== Splenic lipidome of sham-inoculated little brown bats (Myotis lucifugus) in laboratory hibernation (rows 1–130 of 261) ==

Little brown bats were kept hibernating in cold, humid incubators and swabbed on the wing and tail membranes with buffer alone. This group is the mock-infected control for an experiment on white-nose syndrome, a fungal skin disease of hibernating bats. Spleens were collected 71 to 77 days later, and phospholipids, sphingomyelins and free fatty acids were measured with a targeted LC-MS/MS panel.

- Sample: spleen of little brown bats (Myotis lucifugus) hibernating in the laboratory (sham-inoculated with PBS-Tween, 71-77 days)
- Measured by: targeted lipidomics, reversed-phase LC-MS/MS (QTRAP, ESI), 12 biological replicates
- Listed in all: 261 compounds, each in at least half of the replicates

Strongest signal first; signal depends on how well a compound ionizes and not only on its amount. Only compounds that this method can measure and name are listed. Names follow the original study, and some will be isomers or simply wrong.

- PI 18:0_20:4
- PC 16:0/18:2
- PC 18:0/18:2
- PC 18:1/18:2
- PC 18:1/18:1
- PC 18:0/18:1
- PE 18:0/20:4
- PE P-18:1/20:4
- PE 18:1/20:4
- PE 18:1/18:2
- PE 18:1/18:1
- PE P-18:0/20:4
- PE 18:0/18:2
- PC 16:0/18:3
- FA 18:0
- FA 18:1
- FA 18:2
- PC 18:2/20:4
- FA 16:0
- FA 20:4
- SM 18:1;O2/16:1
- PA 18:0_18:1 [seen in 11 of 12]
- PI 18:0_20:3
- SM 18:1;O2/14:0
- SM 18:1;O2/24:1
- FA 20:0
- LPE 18:1
- PE 18:0/18:1
- PC 14:0/16:1
- SM 18:1;O2/17:0
- FA 22:5
- FA 16:1
- SM 18:1;O2/24:0
- PE P-18:1/18:1
- PC 16:0/20:3
- PE P-18:1/22:5
- SM 18:1;O2/22:0
- PA 16:1_18:0
- PE P-16:0/20:4
- SM 18:1;O2/18:0
- SM 18:1;O2/20:0
- PI 16:0_20:4
- PE 16:0/18:2
- PA 18:0_18:2 [seen in 11 of 12]
- PE P-18:0/22:5
- PI 18:0_18:2
- SM 18:1;O2/22:1
- PC 15:0/18:1
- PE O-18:0/20:4
- PC 17:0/20:4
- PE 16:0/18:1
- PI 18:0_18:1
- LPC 22:0
- FA 22:6
- FA 22:0
- PE P-18:1/18:2
- SM 18:1;O2/12:0
- FA 22:4
- FA 18:3
- SM 18:1;O2/20:1
- FA 20:3
- PG 16:0_18:1
- PI 18:1_18:1
- FA 20:1
- PC 17:0/16:1
- FA 20:5
- LPC 24:0
- PC 16:0/22:6
- SM 18:1;O2/14:1
- PC 18:0/18:0
- PC 18:0/20:5
- PE 18:0/22:5
- PI 18:0_20:5
- PE P-16:0/22:5
- PE 18:1/22:5
- PE P-18:1/22:4
- PC 18:1/20:5
- FA 17:0
- PI 16:0_18:0
- FA 14:0
- PC 12:0/20:4
- PC 16:0/22:4
- PE 18:1/16:1
- PE P-18:0/18:1
- PC 15:0/16:1
- PE 18:2/18:2
- PE P-18:1/22:6
- PI 16:0_18:1
- PC 12:0/16:1
- PE 18:1/20:5
- PS 18:0_18:1
- PE P-18:0/22:4
- PE P-18:1/16:1
- PS 16:1_18:2
- PI 16:1_18:0
- PC 18:0/22:6
- PI 18:1_18:2
- PE 18:0/20:5
- PE P-18:2/20:4
- PE 18:0/20:3
- PE P-18:0/18:2
- LPE 18:2
- PE 18:1/20:3
- PE O-18:0/22:5
- PC 20:0/18:1 [seen in 11 of 12]
- PE O-18:0/18:2
- PI 18:1/18:2
- PI 20:0_20:4
- LPE 16:0
- FA 20:2
- LPE 20:4
- PE P-18:0/16:1
- PE P-18:1/20:3
- PS 16:1_18:1
- PC 18:1/22:6
- PC 16:0/20:1
- PE O-18:0/18:1
- PE 18:1/22:6
- PE P-18:0/22:6
- FA 15:0
- PE 18:2/16:1
- PE 17:0/20:4
- PE O-16:0/22:5
- PC 18:1/22:4
- PE P-16:0/22:4
- PC 14:0/14:0
- PS 18:0_18:0
- PE P-18:0/20:5
- PE P-18:1/20:5
- PS 16:0_18:0

The strongest signals come from membrane glycerophospholipids, led by stearoyl-arachidonoyl phosphatidylinositol and linoleate-containing phosphatidylcholines. Arachidonate is prominent across PI, PE and ethanolamine plasmalogen species.